== Mus musculus PLAGL2 (Plagl2) [Q925T4] ==

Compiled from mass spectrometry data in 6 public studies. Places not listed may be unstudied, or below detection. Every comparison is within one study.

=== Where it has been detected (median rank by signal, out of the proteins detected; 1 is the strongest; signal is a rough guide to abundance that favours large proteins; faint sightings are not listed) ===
- Th2 cells	no. 4900 of 7200 (1 study)
- blood progenitor cells	no. 5200 of 8300 (1 study)
- B cells	no. 5000 of 7500 (1 study)
- CD8+ T cells	no. 5500 of 7900 (1 study)

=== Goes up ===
- CD3/CD28 activation for 48 h vs non-stimulated, empty vector, in primary CD4+ T cells from mice transduced with an empty vector: 1.7-fold (n=4)
- CD3/CD28 stimulation for 48 h vs not stimulated, Foxk1 knockout, in CD8+ T cells from wild-type mice: 2.3-fold (n=4)